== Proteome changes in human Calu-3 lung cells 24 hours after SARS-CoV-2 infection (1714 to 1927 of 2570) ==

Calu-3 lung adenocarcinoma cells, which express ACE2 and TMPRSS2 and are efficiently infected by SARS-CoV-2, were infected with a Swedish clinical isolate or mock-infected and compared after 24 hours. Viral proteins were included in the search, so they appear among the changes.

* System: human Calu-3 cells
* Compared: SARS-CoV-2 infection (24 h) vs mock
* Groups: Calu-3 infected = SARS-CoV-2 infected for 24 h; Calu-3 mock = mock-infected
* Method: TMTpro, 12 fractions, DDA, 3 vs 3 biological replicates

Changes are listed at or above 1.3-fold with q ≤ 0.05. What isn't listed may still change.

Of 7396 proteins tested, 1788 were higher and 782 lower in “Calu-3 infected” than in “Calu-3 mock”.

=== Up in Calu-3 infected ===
* RABGGTB, Geranylgeranyl transferase type-2 subunit beta	1.5-fold, 3/3 agree
* SMAD2, Mothers against decapentaplegic homolog 2	1.5-fold, 3/3 agree
* CDC45, Cell division control protein 45 homolog	1.5-fold, 3/3 agree
* BCL10, B-cell lymphoma/leukemia 10	1.5-fold, 3/3 agree
* CRKL, Crk-like protein	1.5-fold, 3/3 agree
* ARRDC1, Arrestin domain-containing protein 1	1.5-fold, 3/3 agree
* SIMC1, SUMO-interacting motif-containing protein 1	1.5-fold, 3/3 agree
* ASRGL1, Isoaspartyl peptidase/L-asparaginase	1.5-fold, 3/3 agree
* BICD2, Protein bicaudal D homolog 2	1.5-fold, 3/3 agree
* CDK1, Cyclin-dependent kinase 1	1.5-fold, 3/3 agree
* AKR7A3, Aldo-keto reductase family 7 member A3	1.5-fold, 3/3 agree
* PGM2L1, Glucose 1,6-bisphosphate synthase	1.5-fold, 3/3 agree
* UBE3C, Ubiquitin-protein ligase E3C	1.5-fold, 3/3 agree
* USP5, Ubiquitin carboxyl-terminal hydrolase 5	1.5-fold, 3/3 agree
* RALGAPA1, Ral GTPase-activating protein subunit alpha-1	1.5-fold, 3/3 agree
* ARFIP1, Arfaptin-1	1.5-fold, 3/3 agree
* TTC4, Tetratricopeptide repeat protein 4	1.5-fold, 3/3 agree
* CFL2, Cofilin-2	1.5-fold, 3/3 agree
* PPP6C, Serine/threonine-protein phosphatase 6 catalytic subunit	1.5-fold, 3/3 agree
* ABCF1, ATP-binding cassette sub-family F member 1	1.5-fold, 3/3 agree
* RABEP2, Rab GTPase-binding effector protein 2	1.5-fold, 3/3 agree
* PSMB2, Proteasome subunit beta type-2	1.5-fold, 3/3 agree
* HIF1AN, Hypoxia-inducible factor 1-alpha inhibitor	1.5-fold, 3/3 agree
* SH3BP1, SH3 domain-binding protein 1	1.5-fold, 3/3 agree
* GFOD2, Glucose-fructose oxidoreductase domain-containing protein 2	1.5-fold, 3/3 agree
* HAUS3, HAUS augmin-like complex subunit 3	1.5-fold, 3/3 agree
* FHL1, Four and a half LIM domains protein 1	1.5-fold, 3/3 agree
* STAT1, Signal transducer and activator of transcription 1-alpha/beta	1.5-fold, 3/3 agree
* KLHDC3, Kelch domain-containing protein 3	1.5-fold, 3/3 agree
* BIN1, Myc box-dependent-interacting protein 1	1.5-fold, 3/3 agree
* NEDD4, E3 ubiquitin-protein ligase NEDD4	1.5-fold, 3/3 agree
* PALLD, Palladin	1.5-fold, 3/3 agree
* KLC4, Kinesin light chain 4	1.5-fold, 3/3 agree
* LANCL2, LanC-like protein 2	1.5-fold, 3/3 agree
* Q6ZSR9, Uncharacterized protein FLJ45252	1.5-fold, 3/3 agree
* PSMB4, Proteasome subunit beta type-4	1.5-fold, 3/3 agree
* PXN, Paxillin	1.5-fold, 3/3 agree
* USP47, Ubiquitin carboxyl-terminal hydrolase 47	1.5-fold, 3/3 agree
* PDCL3, Phosducin-like protein 3	1.5-fold, 3/3 agree
* XPO6, Exportin-6	1.5-fold, 3/3 agree
* IDE, Insulin-degrading enzyme	1.5-fold, 3/3 agree
* PCBP1, Poly(rC)-binding protein 1	1.5-fold, 3/3 agree
* MAPK3, Mitogen-activated protein kinase 3	1.5-fold, 3/3 agree
* GBP1, Guanylate-binding protein 1	1.5-fold, 3/3 agree
* SEPTIN7, Septin-7	1.5-fold, 3/3 agree
* ADA, Adenosine deaminase	1.5-fold, 3/3 agree
* PSMB1, Proteasome subunit beta type-1	1.5-fold, 3/3 agree
* PYM1, Partner of Y14 and mago	1.5-fold, 3/3 agree
* ARHGAP17, Rho GTPase-activating protein 17	1.5-fold, 3/3 agree
* PIP4K2C, Phosphatidylinositol 5-phosphate 4-kinase type-2 gamma	1.5-fold, 3/3 agree
* PSMA6, Proteasome subunit alpha type-6	1.5-fold, 3/3 agree
* CASP10, Caspase-10	1.5-fold, 3/3 agree
* EIF3J, Eukaryotic translation initiation factor 3 subunit J	1.5-fold, 3/3 agree
* PRPSAP2, Phosphoribosyl pyrophosphate synthase-associated protein 2	1.5-fold, 3/3 agree
* TUBB6, Tubulin beta-6 chain	1.5-fold, 3/3 agree
* GEMIN5, Gem-associated protein 5	1.5-fold, 3/3 agree
* SAMHD1, Deoxynucleoside triphosphate triphosphohydrolase SAMHD1	1.5-fold, 3/3 agree
* FARSA, Phenylalanine--tRNA ligase alpha subunit	1.5-fold, 3/3 agree
* SHMT1, Serine hydroxymethyltransferase, cytosolic	1.5-fold, 3/3 agree
* KARS1, Lysine--tRNA ligase	1.5-fold, 3/3 agree
* DNAAF10, Dynein axonemal assembly factor 10	1.5-fold, 3/3 agree
* ARIH1, E3 ubiquitin-protein ligase ARIH1	1.5-fold, 3/3 agree
* ATG16L1, Autophagy-related protein 16-1	1.5-fold, 3/3 agree
* AAK1, AP2-associated protein kinase 1	1.5-fold, 3/3 agree
* LARS1, Leucine--tRNA ligase, cytoplasmic	1.5-fold, 3/3 agree
* TXNL1, Thioredoxin-like protein 1	1.5-fold, 3/3 agree
* VPS53, Vacuolar protein sorting-associated protein 53 homolog	1.5-fold, 3/3 agree
* WASH2P, WAS protein family homolog 2	1.5-fold, 3/3 agree
* PIAS2, E3 SUMO-protein ligase PIAS2	1.5-fold, 3/3 agree
* EXOC2, Exocyst complex component 2	1.5-fold, 3/3 agree
* ANKRD50, Ankyrin repeat domain-containing protein 50	1.5-fold, 3/3 agree
* EIF2B2, Translation initiation factor eIF2B subunit beta	1.5-fold, 3/3 agree
* DUT, Deoxyuridine 5'-triphosphate nucleotidohydrolase, mitochondrial	1.5-fold, 3/3 agree
* PSMD12, 26S proteasome non-ATPase regulatory subunit 12	1.5-fold, 3/3 agree
* FCHO2, F-BAR domain only protein 2	1.5-fold, 3/3 agree
* ARMC9, LisH domain-containing protein ARMC9	1.5-fold, 3/3 agree
* PAK1, Serine/threonine-protein kinase PAK 1	1.5-fold, 3/3 agree
* ANKFY1, Rabankyrin-5	1.5-fold, 3/3 agree
* DRG1, Developmentally-regulated GTP-binding protein 1	1.5-fold, 3/3 agree
* PPP1R3D, Protein phosphatase 1 regulatory subunit 3D	1.5-fold, 3/3 agree
* PPP2R5D, Serine/threonine-protein phosphatase 2A 56 kDa regulatory subunit delta isoform	1.5-fold, 3/3 agree
* AP3M1, AP-3 complex subunit mu-1	1.5-fold, 3/3 agree
* AGL, Glycogen debranching enzyme	1.5-fold, 3/3 agree
* PPP3CA, Protein phosphatase 3 catalytic subunit alpha	1.5-fold, 3/3 agree
* VAV2, Guanine nucleotide exchange factor VAV2	1.5-fold, 3/3 agree
* PSMB6, Proteasome subunit beta type-6	1.5-fold, 3/3 agree
* AP3D1, AP-3 complex subunit delta-1	1.5-fold, 3/3 agree
* SRP72, Signal recognition particle subunit SRP72	1.5-fold, 3/3 agree
* PIAS1, E3 SUMO-protein ligase PIAS1	1.5-fold, 3/3 agree
* POLR2M, DNA-directed RNA polymerase II subunit GRINL1A	1.5-fold, 3/3 agree
* STAT6, Signal transducer and activator of transcription 6	1.5-fold, 3/3 agree
* TRAPPC3, Trafficking protein particle complex subunit 3	1.5-fold, 3/3 agree
* ARHGEF1, Rho guanine nucleotide exchange factor 1	1.5-fold, 3/3 agree
* ATXN7L3B, Ataxin-7-like protein 3B	1.5-fold, 3/3 agree
* COPE, Coatomer subunit epsilon	1.5-fold, 3/3 agree
* PRR15, Proline-rich protein 15	1.5-fold, 3/3 agree
* MAP7D1, MAP7 domain-containing protein 1	1.5-fold, 3/3 agree
* FLNA, Filamin-A	1.5-fold, 3/3 agree
* MTRR, Methionine synthase reductase	1.5-fold, 3/3 agree
* VPS28, Vacuolar protein sorting-associated protein 28 homolog	1.5-fold, 3/3 agree
* CDK5, Cyclin-dependent kinase 5	1.5-fold, 3/3 agree
* TRAF2, TNF receptor-associated factor 2	1.5-fold, 3/3 agree
* APAF1, Apoptotic protease-activating factor 1	1.5-fold, 3/3 agree
* PARP4, Protein mono-ADP-ribosyltransferase PARP4	1.5-fold, 3/3 agree
* PSMB3, Proteasome subunit beta type-3	1.5-fold, 3/3 agree
* CHMP4B, Charged multivesicular body protein 4b	1.5-fold, 3/3 agree
* HERC1, Probable E3 ubiquitin-protein ligase HERC1	1.5-fold, 3/3 agree
* PDE4D, 3',5'-cyclic-AMP phosphodiesterase 4D	1.5-fold, 3/3 agree
* PSMA1, Proteasome subunit alpha type-1	1.5-fold, 3/3 agree
* TBC1D22B, TBC1 domain family member 22B	1.5-fold, 3/3 agree
* OAS3, 2'-5'-oligoadenylate synthase 3	1.5-fold, 3/3 agree
* MICALL1, MICAL-like protein 1	1.5-fold, 3/3 agree
* VPS50, Syndetin	1.5-fold, 3/3 agree
* PSMC2, 26S proteasome regulatory subunit 7	1.5-fold, 3/3 agree
* FRYL, Protein furry homolog-like	1.5-fold, 3/3 agree
* AVL9, Late secretory pathway protein AVL9 homolog	1.5-fold, 3/3 agree
* PAWR, PRKC apoptosis WT1 regulator protein	1.5-fold, 3/3 agree
* SCYL2, SCY1-like protein 2	1.5-fold, 3/3 agree
* SEC24C, Protein transport protein Sec24C	1.5-fold, 3/3 agree
* VPS54, Vacuolar protein sorting-associated protein 54	1.5-fold, 3/3 agree
* RIGI, Antiviral innate immune response receptor RIG-I	1.5-fold, 3/3 agree
* MPI, Mannose-6-phosphate isomerase	1.5-fold, 3/3 agree
* EXOC5, Exocyst complex component 5	1.5-fold, 3/3 agree
* CHML, Rab proteins geranylgeranyltransferase component A 2	1.5-fold, 3/3 agree
* HBS1L, HBS1-like protein	1.5-fold, 3/3 agree
* FKBP1A, Peptidyl-prolyl cis-trans isomerase FKBP1A	1.5-fold, 3/3 agree
* CHMP5, Charged multivesicular body protein 5	1.5-fold, 3/3 agree
* PYCR3, Pyrroline-5-carboxylate reductase 3	1.5-fold, 3/3 agree
* ZNF330, Zinc finger protein 330	1.5-fold, 3/3 agree
* SORBS3, Vinexin	1.5-fold, 3/3 agree
* MYL3, Myosin light chain 3	1.5-fold, 3/3 agree
* DNM1L, Dynamin-1-like protein	1.5-fold, 3/3 agree
* TBC1D2, TBC1 domain family member 2A	1.5-fold, 3/3 agree
* AP1S3, AP-1 complex subunit sigma-3	1.5-fold, 3/3 agree
* GGA3, ADP-ribosylation factor-binding protein GGA3	1.5-fold, 3/3 agree
* EIF3B, Eukaryotic translation initiation factor 3 subunit B	1.5-fold, 3/3 agree
* ACLY, ATP-citrate synthase	1.5-fold, 3/3 agree
* ELMO3, Engulfment and cell motility protein 3	1.5-fold, 3/3 agree
* DPYSL3, Dihydropyrimidinase-related protein 3	1.5-fold, 3/3 agree
* CPTP, Ceramide-1-phosphate transfer protein	1.5-fold, 3/3 agree
* ZNF703, Zinc finger protein 703	1.5-fold, 3/3 agree
* SUMO2, Small ubiquitin-related modifier 2	1.5-fold, 3/3 agree
* FAH, Fumarylacetoacetase	1.5-fold, 3/3 agree
* NPHP3, Nephrocystin-3	1.5-fold, 3/3 agree
* NCDN, Neurochondrin	1.5-fold, 3/3 agree
* MEAK7, MTOR-associated protein MEAK7	1.5-fold, 3/3 agree
* CTH, Cystathionine gamma-lyase	1.5-fold, 3/3 agree
* PFKFB2, 6-phosphofructo-2-kinase/fructose-2,6-bisphosphatase 2	1.5-fold, 3/3 agree
* PUDP, Pseudouridine-5'-phosphatase	1.5-fold, 3/3 agree
* ADO, 2-aminoethanethiol dioxygenase	1.5-fold, 3/3 agree
* DDX60, Probable ATP-dependent RNA helicase DDX60	1.5-fold, 3/3 agree
* MEMO1, Protein MEMO1	1.5-fold, 3/3 agree
* SCRN2, Secernin-2	1.5-fold, 3/3 agree
* PSMC5, 26S proteasome regulatory subunit 8	1.5-fold, 3/3 agree
* GRK2, Beta-adrenergic receptor kinase 1	1.5-fold, 3/3 agree
* KIF11, Kinesin-like protein KIF11	1.5-fold, 3/3 agree
* KIFAP3, Kinesin-associated protein 3	1.5-fold, 3/3 agree
* VPS51, Vacuolar protein sorting-associated protein 51 homolog	1.5-fold, 3/3 agree
* CHORDC1, Cysteine and histidine-rich domain-containing protein 1	1.5-fold, 3/3 agree
* BRAF, Serine/threonine-protein kinase B-raf	1.5-fold, 3/3 agree
* ITPKC, Inositol-trisphosphate 3-kinase C	1.5-fold, 3/3 agree
* MAP2K4, Dual specificity mitogen-activated protein kinase kinase 4	1.5-fold, 3/3 agree
* ASNS, Asparagine synthetase [glutamine-hydrolyzing]	1.5-fold, 3/3 agree
* MTHFSD, Methenyltetrahydrofolate synthase domain-containing protein	1.5-fold, 3/3 agree
* AK1, Adenylate kinase isoenzyme 1	1.5-fold, 3/3 agree
* SRP68, Signal recognition particle subunit SRP68	1.5-fold, 3/3 agree
* GALK1, Galactokinase	1.5-fold, 3/3 agree
* UBE2B, Ubiquitin-conjugating enzyme E2 B	1.5-fold, 3/3 agree
* AKT2, RAC-beta serine/threonine-protein kinase	1.5-fold, 3/3 agree
* RABGAP1L, Rab GTPase-activating protein 1-like	1.5-fold, 3/3 agree
* PAPSS2, Bifunctional 3'-phosphoadenosine 5'-phosphosulfate synthase 2	1.5-fold, 3/3 agree
* EIF2AK2, Interferon-induced, double-stranded RNA-activated protein kinase	1.5-fold, 3/3 agree
* SEPTIN2, Septin-2	1.5-fold, 3/3 agree
* PCYT1A, Choline-phosphate cytidylyltransferase A	1.5-fold, 3/3 agree
* RTCA, RNA 3'-terminal phosphate cyclase	1.5-fold, 3/3 agree
* EPS8L2, Epidermal growth factor receptor kinase substrate 8-like protein 2	1.5-fold, 3/3 agree
* EXOC8, Exocyst complex component 8	1.5-fold, 3/3 agree
* GTPBP1, GTP-binding protein 1	1.5-fold, 3/3 agree
* TUBGCP6, Gamma-tubulin complex component 6	1.5-fold, 3/3 agree
* PFKM, ATP-dependent 6-phosphofructokinase, muscle type	1.5-fold, 3/3 agree
* BAX, Apoptosis regulator BAX	1.5-fold, 3/3 agree
* TTC27, Tetratricopeptide repeat protein 27	1.5-fold, 3/3 agree
* IFT25, Intraflagellar transport protein 25 homolog	1.5-fold, 3/3 agree
* TRAPPC10, Trafficking protein particle complex subunit 10	1.5-fold, 3/3 agree
* IRAK1, Interleukin-1 receptor-associated kinase 1	1.5-fold, 3/3 agree
* DCP1B, mRNA-decapping enzyme 1B	1.5-fold, 3/3 agree
* CALM3, Calmodulin-3	1.5-fold, 3/3 agree
* GATD1, Glutamine amidotransferase-like class 1 domain-containing protein 1	1.5-fold, 3/3 agree
* TTC1, Tetratricopeptide repeat protein 1	1.5-fold, 3/3 agree
* PCYT2, Ethanolamine-phosphate cytidylyltransferase	1.5-fold, 3/3 agree
* NUDCD3, NudC domain-containing protein 3	1.5-fold, 3/3 agree
* NAA30, N-alpha-acetyltransferase 30	1.5-fold, 3/3 agree
* PKIB, cAMP-dependent protein kinase inhibitor beta	1.5-fold, 3/3 agree
* TAGLN3, Transgelin-3	1.5-fold, 3/3 agree
* PPP2CB, Serine/threonine-protein phosphatase 2A catalytic subunit beta isoform	1.5-fold, 3/3 agree
* COASY, Bifunctional coenzyme A synthase	1.5-fold, 3/3 agree
* PLCB3, 1-phosphatidylinositol 4,5-bisphosphate phosphodiesterase beta-3	1.5-fold, 3/3 agree
* DPH5, Diphthine methyl ester synthase	1.5-fold, 3/3 agree
* SCLY, Selenocysteine lyase	1.5-fold, 3/3 agree
* NANS, N-acetylneuraminate-9-phosphate synthase	1.5-fold, 3/3 agree
* NUDCD1, NudC domain-containing protein 1	1.5-fold, 3/3 agree
* PKN2, Serine/threonine-protein kinase N2	1.5-fold, 3/3 agree
* NADSYN1, Glutamine-dependent NAD(+) synthetase	1.5-fold, 3/3 agree
* S100A13, Protein S100-A13	1.5-fold, 3/3 agree
* EIF2S1, Eukaryotic translation initiation factor 2 subunit 1	1.5-fold, 3/3 agree
* UBE2G1, Ubiquitin-conjugating enzyme E2 G1	1.5-fold, 3/3 agree
* DCTN1, Dynactin subunit 1	1.4-fold, 3/3 agree
* CASP6, Caspase-6	1.4-fold, 3/3 agree
* GOLPH3L, Golgi phosphoprotein 3-like	1.4-fold, 3/3 agree
* ENSA, Alpha-endosulfine	1.4-fold, 3/3 agree
* FAM241B, Protein FAM241B	1.4-fold, 3/3 agree
* HSPA2, Heat shock-related 70 kDa protein 2	1.4-fold, 3/3 agree
* SH3D19, SH3 domain-containing protein 19	1.4-fold, 3/3 agree
* IPO11, Importin-11	1.4-fold, 3/3 agree